# Rbm15 (RNA-binding protein 15) in Mus musculus

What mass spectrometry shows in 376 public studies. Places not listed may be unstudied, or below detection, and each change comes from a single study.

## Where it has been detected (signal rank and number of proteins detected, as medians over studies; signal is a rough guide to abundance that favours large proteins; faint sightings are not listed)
- induced regulatory T cells; rank 370 of 3800 (1 study)
- MH22a cells; rank 580 of 6300 (1 study)
- spermatocytes; rank 710 of 7000 (1 study)
- lymph node T cells; rank 940 of 7000 (1 study)
- B cells; rank 900 of 6000 (3 studies, 730 to 1600)
- Th2 cells; rank 1000 of 7200 (2 studies, 1000 to 1100)
- Neuro-2a cells; rank 1200 of 6900 (3 studies, 1100 to 2100)
- anterior presomitic mesoderm; rank 1300 of 7500 (1 study)
- somites; rank 1300 of 7500 (1 study)
- posterior presomitic mesoderm; rank 1300 of 7400 (1 study)
- NSC-34 cells; rank 1300 of 6300 (1 study)
- spermatogonia; rank 1200 of 5900 (2 studies, 670 to 1800)
- retinal progenitor cells; rank 1100 of 4700 (1 study)
- MutuDC cells; rank 1300 of 6400 (1 study)
- hepatoma cells; rank 1500 of 8600 (1 study)
- embryo head; rank 1400 of 7400 (1 study)
- T cells; rank 1300 of 6100 (3 studies, 940 to 1700)
- spleen B cells; rank 1400 of 5900 (2 studies, 1300 to 1500)
- activated B cells; rank 1600 of 7800 (2 studies)
- naive CD8+ T cells; rank 1200 of 4700 (2 studies, 1100 to 1400)
- colon epithelium (Mus musculus with Citrobacter rodentium); rank 1500 of 6300 (1 study)
- spinal cord neural stem cells; rank 1400 of 5400 (1 study)
- neocortex; rank 1400 of 5100 (1 study)
- bone marrow inflammatory monocytes; rank 1600 of 6700 (1 study)
- blood progenitor cells; rank 1800 of 8300 (1 study)
- γδT17 cells; rank 1600 of 6100 (1 study)
- fibroblasts; rank 1600 of 6400 (2 studies, 1400 to 1800)
- LM3 cells; rank 1500 of 5800 (1 study)
- kidney medullary cells; rank 1300 of 4200 (1 study)
- mIMCD-3 cells; rank 1400 of 5100 (2 studies, 970 to 1900)
- CD4+ T cells; rank 1700 of 7100 (6 studies, 1000 to 2100)
- B16-F10 cells; rank 1800 of 7400 (1 study)
- round spermatids; rank 1600 of 6100 (2 studies, 760 to 2400)
- Th17 cells; rank 1400 of 4600 (2 studies, 730 to 2100)
- preMegE bone marrow progenitors; rank 1400 of 4200 (1 study)
- Ba/F3 cells; rank 1500 of 4900 (3 studies, 1200 to 1800)
- CD8+ T cells; rank 1800 of 6600 (13 studies, middle half 1600 to 1900)
- ML-1 cells; rank 1800 of 7000 (1 study)
- inhibitory forebrain neurons; rank 1400 of 3800 (1 study)
- cytotoxic T cells; rank 1800 of 6600 (5 studies, 1700 to 2100)
- RIL-175 cells; rank 990 of 1900 (1 study)
- naive CD4+ T cells; rank 1100 of 2300 (2 studies, 810 to 1400)
- preCFU-E bone marrow progenitors; rank 1600 of 4400 (1 study)
- podocytes; rank 2100 of 7400 (1 study)
- ovary; rank 2000 of 6900 (2 studies, 1800 to 2200)
- intestinal crypts; rank 1500 of 4100 (1 study)
- MEF cells; rank 1700 of 5100 (1 study)
- pancreatic epithelial cells; rank 1800 of 5400 (1 study)
- hematopoietic stem cells; rank 960 of 1500 (3 studies, 790 to 1500)
- neural stem cells; rank 1600 of 4000 (3 studies, 1500 to 1900)
- head; rank 1900 of 5800 (1 study)
- mini-oocytes; rank 1900 of 6000 (1 study)
- GT1-7 cells; rank 1600 of 4200 (1 study)
- cortical thymic epithelial cells; rank 1400 of 2900 (1 study)
- microglia; rank 2100 of 6700 (6 studies, 940 to 4700)
- activated splenocytes; rank 1800 of 5000 (1 study)
- forebrain excitatory neurons; rank 1700 of 4700 (1 study)
- hepatocytes; rank 2200 of 7100 (2 studies, 1800 to 2600)
- spinal cord stem cell cultures; rank 1800 of 4900 (1 study)
- embryonic fibroblasts; rank 2000 of 5900 (18 studies, middle half 1700 to 2700)
- AML cells; rank 1900 of 5600 (1 study)
- LLC cells; rank 1900 of 5500 (1 study)
- E0771 cells; rank 2000 of 6000 (1 study)
- intestinal organoids; rank 1600 of 3600 (2 studies, 1300 to 1900)
- cortical neurons; rank 2200 of 6500 (4 studies, 1200 to 4600)
- J774A.1 cells; rank 2100 of 5900 (1 study)
- BMA3.1A7 cells; rank 2000 of 5500 (1 study)
- B16 cells; rank 2000 of 5600 (1 study)
- lung tumor-derived cells; rank 1200 of 2000 (1 study)
- N9 microglia; rank 2200 of 6300 (1 study)
- mast cells; rank 2200 of 6600 (1 study)
- embryonic stem cells; rank 2000 of 5100 (18 studies, middle half 1800 to 2500)
- IMG microglial cells; rank 2500 of 7700 (2 studies, 2200 to 2700)
- forebrain; rank 2500 of 7600 (1 study)
- cerebral microvessels; rank 1400 of 2300 (1 study)
- primary myoblasts; rank 2000 of 5000 (2 studies, 1100 to 2900)
- Hepa 1-6 cells; rank 2500 of 7800 (1 study)
- immortalized macrophages; rank 2000 of 4900 (1 study)
- CT26 cells; rank 1300 of 2100 (1 study)
- lineage-negative bone marrow cells; rank 1800 of 4000 (1 study)
- marginal zone B cells; rank 2000 of 4900 (1 study)
- RAW264.7 cells; rank 2100 of 5100 (4 studies, 700 to 2400)
- glomeruli; rank 2900 of 9700 (1 study)
- splenic marginal zone B cells; rank 2000 of 4900 (1 study)
- lung fibroblasts; rank 2500 of 7100 (1 study)
- colon epithelial cells; rank 2000 of 4700 (3 studies, 1800 to 3100)
- bone marrow neutrophils; rank 1900 of 4000 (3 studies, 1700 to 2100)
- ileum; rank 2300 of 6100 (1 study)
- tail tendon; rank 1400 of 2300 (1 study)
- Pfa1 cells; rank 1900 of 4100 (1 study)
- monocytic MDSCs; rank 1300 of 1900 (1 study)
- iKras PDAC cells; rank 2200 of 5100 (1 study)
- NIH-3T3 cells; rank 2300 of 5700 (5 studies, 1900 to 2600)
- thymus; rank 2700 of 7900 (2 studies, 2300 to 3100)
- cerebral cortex; rank 2500 of 6600 (3 studies, 1200 to 3700)
- gastruloids; rank 2200 of 5000 (1 study)
- BV-2 cells; rank 2400 of 6200 (3 studies, 1400 to 3500)
- proximal colon; rank 2400 of 5900 (1 study)
- CGR8 cells; rank 2400 of 6000 (1 study)
- femur; rank 2500 of 6200 (1 study)
- blastocyst; rank 2100 of 4400 (3 studies, 1900 to 2800)
- lung adenocarcinoma cells; rank 2400 of 5500 (1 study)
- cancer-associated fibroblasts; rank 2400 of 5500 (1 study)
- muscle stem cells; rank 2600 of 6900 (1 study)
- embryonic cerebral cortex; rank 2500 of 6200 (2 studies, 1900 to 3100)
- bone marrow monocytes; rank 2000 of 4100 (1 study)
- neural retina; rank 2500 of 6200 (2 studies, 2400 to 2700)
- spleen; rank 2900 of 7800 (8 studies, middle half 2600 to 3900)
- distal colon; rank 2500 of 6000 (1 study)
- hippocampal neurons; rank 2800 of 7300 (2 studies, 1700 to 3800)
- blood myeloid cells; rank 2500 of 6000 (1 study)
- spinal cord macrophages; rank 3000 of 8400 (1 study)
- fetal liver HSPCs; rank 1900 of 3300 (1 study)
- bone marrow-derived macrophages; rank 2600 of 6200 (7 studies, 1600 to 4100)
- lung tumor; rank 2500 of 5500 (1 study)
- mammary tumor cells; rank 1700 of 2800 (2 studies, 1700 to 1800)
- immortalized bone marrow-derived macrophages; rank 2400 of 5100 (3 studies, 2200 to 2600)
- pre-B cells; rank 1900 of 3000 (2 studies, 1800 to 2000)
- heart left ventricle; rank 2400 of 5100 (1 study)
- striatum; rank 3100 of 8300 (2 studies, 2300 to 4000)
- cardiac outflow tract; rank 2700 of 6200 (1 study)
- osteoclasts; rank 2000 of 3400 (1 study)
- spleen T cells; rank 2000 of 3300 (1 study)
- glomerular endothelial cells; rank 2200 of 4000 (1 study)
- forearm bone; rank 2800 of 6400 (1 study)
- kidney glomerulus; rank 3300 of 8800 (1 study)
- blood basophils; rank 2100 of 3700 (1 study)
- Hoxb8 progenitor cells; rank 2400 of 4800 (1 study)
- tenocytes; rank 2800 of 6200 (1 study)
- liver endothelial cells; rank 2300 of 4100 (1 study)
- CLU177 cells; rank 2300 of 4100 (1 study)
- peritoneal exudate cells; rank 2500 of 4700 (1 study)
- kidney; rank 2800 of 5800 (11 studies, middle half 2500 to 3400)
- dentate gyrus granule cell layer; rank 2200 of 3700 (1 study)
- T-cell blasts; rank 2300 of 4100 (1 study)
- pelvis; rank 2900 of 6100 (1 study)
- thalamus; rank 3500 of 8800 (1 study)
- preosteoclasts; rank 2800 of 5600 (1 study)
- astrocytes; rank 3000 of 6200 (1 study)
- liver; rank 3000 of 6200 (35 studies, middle half 2400 to 3800)
- hematopoietic progenitor cells; rank 3100 of 6600 (1 study)
- glomerulus; rank 2700 of 5300 (2 studies, 2600 to 2900)
- retina; rank 2600 of 4800 (7 studies, 1000 to 4200)
- lung neutrophils; rank 2400 of 4000 (2 studies, 2300 to 2500)
- testis; rank 3300 of 7200 (5 studies, 3000 to 5700)
- cortical astrocytes; rank 3100 of 6500 (1 study)
- C2C12 cells; rank 3000 of 6100 (2 studies, 2800 to 3300)
- AML12 cells; rank 2500 of 4100 (3 studies, 1900 to 3600)
- brain; rank 3400 of 7600 (9 studies, middle half 3300 to 4600)
- embryo; rank 2900 of 5400 (2 studies, 2200 to 3500)
- colon; rank 3500 of 8200 (4 studies, 3300 to 4800)
- pluripotent stem cells; rank 3300 of 7000 (1 study)
- olfactory bulb; rank 2400 of 3600 (1 study)
- neuroblastoma tumor; rank 3600 of 8200 (2 studies, 2900 to 4300)
- intestinal epithelial cells; rank 3400 of 7300 (1 study)
- peritoneal mast cells; rank 2800 of 4700 (1 study)
- back skin; rank 2400 of 3600 (1 study)
- small intestine; rank 3100 of 6000 (2 studies, 2700 to 3500)
- small cell lung cancer cells; rank 3100 of 5700 (1 study)
- alveolar type 2 cells; rank 2500 of 3700 (1 study)
- late 2-cell embryo; rank 3000 of 5200 (2 studies, 2900 to 3000)
- liver sinusoidal endothelial cells; rank 3300 of 6500 (1 study)
- frontal cortex; rank 2700 of 4200 (1 study)
- circle of Willis; rank 2600 of 4000 (1 study)
- pancreatic cancer cells; rank 3500 of 7100 (1 study)
- bEnd.3 cells; rank 3100 of 5300 (2 studies, 3000 to 3200)
- aorta; rank 3000 of 4800 (1 study)
- pancreatic islets; rank 3700 of 7200 (4 studies, 3500 to 4000)
- bone marrow; rank 3800 of 7600 (2 studies, 3600 to 4100)
- lung; rank 3600 of 6600 (9 studies, middle half 3400 to 4300)
- primary neurons; rank 4300 of 9200 (1 study)
- MIN6 cells; rank 4100 of 8300 (1 study)
- left atrium; rank 3300 of 5500 (1 study)
- skin fibroblasts; rank 3300 of 5400 (1 study)
- heart; rank 3500 of 5900 (5 studies, 1600 to 3900)
- paw skin; rank 3800 of 6900 (2 studies, 3700 to 4000)
- splenic red pulp macrophages; rank 3700 of 6400 (1 study)
- pericytes; rank 3300 of 5000 (1 study)
- dorsal root ganglion; rank 4400 of 8800 (2 studies, 3500 to 5200)
- cerebellum; rank 3800 of 6900 (3 studies, 3500 to 4000)
- kidney tubules; rank 3600 of 6100 (2 studies, 3300 to 4000)
- late 1-cell embryo; rank 3400 of 5200 (2 studies, 3200 to 3600)
- hippocampus; rank 3800 of 6300 (6 studies, 2700 to 4400)
- thoracic aorta; rank 4300 of 7900 (1 study)
- adipose tissue; rank 3900 of 6500 (1 study)
- intestine; rank 4200 of 7600 (3 studies, 2400 to 4300)
- brain endothelial cells; rank 4200 of 7200 (1 study)
- right ventricle; rank 3500 of 5100 (1 study)
- cultured microglia; rank 4200 of 7000 (1 study)
- prefrontal cortex; rank 3900 of 6200 (1 study)
- peritoneal macrophages; rank 4100 of 6800 (1 study)
- brown adipose tissue; rank 4500 of 7900 (1 study)
- subcutaneous adipose tissue; rank 4900 of 8700 (1 study)
- pancreas; rank 4500 of 7400 (2 studies, 4400 to 4700)
- visceral adipose tissue; rank 4900 of 8700 (1 study)
- stomach; rank 4800 of 8000 (2 studies, 4200 to 5300)
- sciatic nerve; rank 4600 of 7100 (2 studies, 4400 to 4900)
- gonadal white adipocytes; rank 5300 of 7600 (1 study)

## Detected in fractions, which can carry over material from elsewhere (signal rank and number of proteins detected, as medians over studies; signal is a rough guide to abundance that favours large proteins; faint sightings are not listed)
- iKras PDAC cells, RNA-bound proteins (OOPS interface); rank 160 of 2200 (1 study)
- liver, pericentric heterochromatin; rank 190 of 2100 (1 study)
- forebrain excitatory neurons, nucleus; rank 270 of 2100 (1 study)
- liver, nucleus; rank 350 of 2800 (1 study)
- brain, pericentric heterochromatin; rank 380 of 2800 (1 study)
- pluripotent stem cells, chromatin; rank 550 of 5600 (1 study)
- embryonic stem cells, chromatin; rank 470 of 3400 (6 studies, 350 to 610)
- embryonic stem cells, nuclear extract; rank 510 of 3200 (2 studies, 460 to 560)
- leptotene/zygotene spermatocytes, chromatin; rank 380 of 1700 (1 study)
- early differentiated embryonic stem cells, chromatin; rank 620 of 4200 (1 study)
- C2C12 cells, nucleus; rank 840 of 5800 (1 study)
- epiblast stem cells, chromatin; rank 770 of 4000 (1 study)
- pachytene/diplotene/diakinesis spermatocytes, chromatin; rank 590 of 2000 (1 study)
- brain, nucleus; rank 760 of 3100 (1 study)
- embryonic stem cells, nucleus; rank 930 of 4200 (3 studies, 410 to 1100)
- bone marrow, membranes; rank 1700 of 8500 (1 study)
- stem cells, chromatin; rank 1200 of 4600 (1 study)
- bone marrow, cytoplasm; rank 1700 of 7300 (1 study)

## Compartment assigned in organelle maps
- nucleus; liver, RAW264.7 cells

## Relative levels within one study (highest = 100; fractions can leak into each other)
- liver pericentric heterochromatin 100, liver nucleus 49, brain pericentric heterochromatin 35, brain nucleus 14
- microglia 100, BV-2 cells 53, cultured microglia 31
- dorsal root ganglion 100, paw skin 84, dorsal spinal cord 36, sciatic nerve 33
- fractions of neural stem cells: nucleus 100, whole 21, cytosol 10

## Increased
- blastocysts from C57BL/6J female x PWK/PhJ male mice, cultured in vitro from 8-cell embryos vs full-grown oocytes of C57BL/6J female mice | blastocyst vs full-grown oocyte | quantified only in Blastocyst (n=2)
- EpCAM+ colonic epithelial cells sorted from distal colon of C57BL/6 mice | wild-type C. rodentium-attached cells (6 dpi) vs uninfected | 1.3× (n=3)
- EpCAM+ colonic epithelial cells sorted from distal colon of C57BL/6 mice | CRM12 C. rodentium-attached cells (6 dpi) vs uninfected | 1.3× (n=3)
- mouse embryonic fibroblasts and early iPSC colonies during reprogramming with Yamanaka factors | CYLD-deficient vs wild-type, day 4 of reprogramming | 1.7× (n=3)
- immortalized mouse macrophages with CRISPR MARCKS knockout | LPS (24 h) vs untreated, in MARCKS knockout cells | 1.6× (n=3)
- liver of C57BL/6N-background mice | Apc/Smad4 intestinal cancer cachexia vs wild-type littermates, females | 1.7× (n=2)
- liver of C57BL/6N-background mice | Apc/Smad4 intestinal cancer cachexia vs wild-type littermates, males | 1.7× (n=2)
- mouse embryonic fibroblast (MEF) cells | osmotic stress (sucrose 450 mosm/L, 24 h) vs control medium, both mock transfected | 1.6× (n=5)
- mouse NIH-3T3 fibroblasts | valinomycin with oleic acid vs valinomycin alone | quantified only in Valinomycin + oleic acid (n=3)
- cultured NG2-positive pericytes from mouse skin | siRNA knockdown vs negative control siRNA | 1.7× (n=3)
- primary hepatocytes isolated from liver of adult male C57BL/6NTac mice and 2D-cultured vs liver of adult male C57BL/6NTac mice | 24 h 2D culture of primary hepatocytes vs whole liver | 13× (n=8)

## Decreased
- membrane fraction of bone marrow cells from INR leukemic mice co-cultured with bone marrow endothelial cells | Compound 27 Elovl1 inhibitor (7 days) vs vehicle | 2.4× (n=3)
- inguinal white adipose tissue of adult male C57BL/6J mice | high-fat diet-induced obesity vs chow-fed control | 2.8× (n=5)
- kidney of C57BL/6J mice | 4 weeks vs 1 week of age | 2× (n=10)
- mouse kidney medullary (KM) cells | ethanol vs untreated, in wild-type cells | 2.4× (n=3)
- cultured primary mouse mast cells | IgE and IL-4 vs untreated | 1.5× (n=4)
- oocytes isolated from mouse ovaries | postnatal day 10 vs day 5 | 1.6× (n=6)
- oocytes isolated from mouse ovaries | postnatal day 15 vs day 10 | 4.1× (n=6)

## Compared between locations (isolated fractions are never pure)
- Mus musculus | brain capillary fraction vs whole brain lysate | 3.4× higher (n=4)
- Mus musculus | dorsal spinal cord vs dorsal root ganglia | 2.7× lower (n=6)
- fractions of E14 mouse embryonic stem cells | nuclear extract vs cytosolic fraction | 12× higher (n=2)
- Mus musculus nuclear extract | kidney vs liver, ZT4 | 1.6× lower (n=3)
- Mus musculus nuclear extract | lung vs liver, ZT7 | 3.3× lower (n=3)
- mouse neural stem cells | nucleus vs whole cell input | 4.9× higher (n=4)
- mouse neural stem cells | nucleus vs cytosol | 10× higher (n=4)
- Mus musculus | outer nuclear layer vs photoreceptor segments, in control mice | 5× higher (n=6)

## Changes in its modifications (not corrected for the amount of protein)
- S124 phosphorylation (Q0VBL3): mouse Ba/F3 pro-B cells expressing JAK2 | EPO vs untreated, wild-type JAK2 | 2× higher (n=4)
- S124 phosphorylation (Q0VBL3): Erk1-knockout, Erk2-null mouse embryonic stem cells expressing analogue-sensitive Erk2 Q103A and inducible cRAF-ErT2 | 4OHT induction of cRAF-ErT2 (2 h) vs non-induced, both with DMSO | 3.7× higher (n=3)
- S124 phosphorylation (Q0VBL3): Erk1-knockout, Erk2-null mouse embryonic stem cells expressing analogue-sensitive Erk2 Q103A and inducible cRAF-ErT2 | 1-NM-PP1 vs DMSO pretreatment, both with 4OHT induction | 2.1× lower (n=3)
- S126 phosphorylation (Q0VBL3): Erk1-knockout, Erk2-null mouse embryonic stem cells expressing analogue-sensitive Erk2 Q103A and inducible cRAF-ErT2 | 4OHT induction of cRAF-ErT2 (2 h) vs non-induced, both with DMSO | 1.6× lower (n=3)
- S127 phosphorylation (Q0VBL3): mouse Ba/F3 pro-B cells expressing JAK2 | EPO vs untreated, wild-type JAK2 | quantified only in WT EPO (n=4)
- S211 phosphorylation (Q0VBL3): mouse Ba/F3 pro-B cells expressing JAK2 | ruxolitinib and EPO vs EPO alone, wild-type JAK2 | 10× higher (n=4)
- S256 and/or S258 phosphorylation (Q0VBL3): mouse Ba/F3 pro-B cells expressing JAK2 | JAK2 V617F vs wild-type JAK2, both untreated | 1.5× lower (n=4)
- S256 and/or S258 phosphorylation (Q0VBL3): mouse Ba/F3 pro-B cells expressing JAK2 | EPO vs untreated, wild-type JAK2 | 2× lower (n=4)
- S364 phosphorylation (Q0VBL3): quiescent primary lung fibroblasts from mice, grown to confluence in culture | 450 mOsm/l medium vs 350 mOsm/l control, both at 37 °C | 1.3× higher (n=2)
- S364 phosphorylation (Q0VBL3): quiescent primary lung fibroblasts from mice, grown to confluence in culture | 32 °C vs 37 °C, both in 350 mOsm/l medium | 1.6× lower (n=2)
- S51 phosphorylation (Q0VBL3): mouse Ba/F3 pro-B cells expressing JAK2 | JAK2 V617F vs wild-type JAK2, both untreated | quantified only in V617F untreated (n=4)
- S51 phosphorylation (Q0VBL3): mouse Ba/F3 pro-B cells expressing JAK2 | EPO vs untreated, wild-type JAK2 | quantified only in WT EPO (n=4)
- S51 phosphorylation (Q0VBL3): quiescent primary lung fibroblasts from mice, grown to confluence in culture | 450 mOsm/l medium vs 350 mOsm/l control, both at 37 °C | 1.7× higher (n=2)
- S51 phosphorylation (Q0VBL3): quiescent primary lung fibroblasts from mice, grown to confluence in culture | 32 °C vs 37 °C, both in 350 mOsm/l medium | 2.3× lower (n=2)
- S621 phosphorylation (Q0VBL3): quiescent primary lung fibroblasts from mice, grown to confluence in culture | 32 °C vs 37 °C, both in 350 mOsm/l medium | 1.5× lower (n=2)
- S655 phosphorylation (Q0VBL3): quiescent primary lung fibroblasts from mice, grown to confluence in culture | 32 °C vs 37 °C, both in 350 mOsm/l medium | 1.5× lower (n=2)
- S670 phosphorylation (Q0VBL3): mouse Ba/F3 pro-B cells expressing JAK2 | EPO vs untreated, wild-type JAK2 | 1.8× higher (n=4)
- S670 phosphorylation (Q0VBL3): mouse NIH3T3 cell clones stably expressing human Erk1 | day 3 vs day 1 after plating, Erk1 R84H | 2.7× higher (n=3)
- S674 phosphorylation (Q0VBL3): mouse Ba/F3 pro-B cells expressing JAK2 | JAK2 V617F vs wild-type JAK2, both untreated | 1.7× higher (n=4)
- S674 phosphorylation (Q0VBL3): mouse Ba/F3 pro-B cells expressing JAK2 | EPO vs untreated, wild-type JAK2 | 3.8× higher (n=4)
- S674 phosphorylation (Q0VBL3): mouse Ba/F3 pro-B cells expressing JAK2 | ruxolitinib and EPO vs EPO alone, wild-type JAK2 | 2.7× lower (n=4)
- S674 phosphorylation (Q0VBL3): mouse NIH3T3 cell clones stably expressing human Erk1 | day 3 vs day 1 after plating, Erk1 R84H | 3.3× higher (n=3)
- S686 phosphorylation (Q0VBL3): mouse Ba/F3 pro-B cells expressing JAK2 V617F | Ybx1 shRNA knockdown vs non-targeting shRNA | 1.6× lower (n=4)
- S686 phosphorylation (Q0VBL3): hippocampus of adult male C57BL/6N mice | pilocarpine-induced status epilepticus vs mock treatment, both 4 h after, diazepam given to both | 1.7× higher (n=4)
- S709 phosphorylation (Q0VBL3): hippocampus of adult male C57BL/6N mice | pilocarpine-induced status epilepticus vs mock treatment, both 4 h after, diazepam given to both | 1.3× higher (n=4)
- S723 phosphorylation (Q0VBL3): mouse Ba/F3 pro-B cells expressing JAK2 | ruxolitinib and EPO vs EPO alone, wild-type JAK2 | 4.3× lower (n=4)
- S723 phosphorylation (Q0VBL3): hippocampus of adult male C57BL/6N mice | pilocarpine-induced status epilepticus vs mock treatment, both 4 h after, diazepam given to both | 4.4× higher (n=4)
- S725 phosphorylation (Q0VBL3): hippocampus of adult male C57BL/6N mice | pilocarpine-induced status epilepticus vs mock treatment, both 4 h after, diazepam given to both | 2× lower (n=4)
- S782 phosphorylation (Q0VBL3): quiescent primary lung fibroblasts from mice, grown to confluence in culture | 32 °C vs 37 °C, both in 350 mOsm/l medium | 1.3× lower (n=2)
- T567 phosphorylation (Q0VBL3): mouse Ba/F3 pro-B cells expressing JAK2 V617F | Ybx1 shRNA knockdown vs non-targeting shRNA | 1.6× lower (n=4)
- T668 and/or S670 and/or S674 phosphorylation (Q0VBL3): mouse 3T3-L1 adipocytes differentiated in culture | TNF vs untreated, both insulin-stimulated | 1.6× lower (n=4)
- T668 and/or S670 and/or S674 phosphorylation (Q0VBL3): mouse 3T3-L1 adipocytes differentiated in culture | TNF vs untreated, both unstimulated | 1.7× lower (n=4)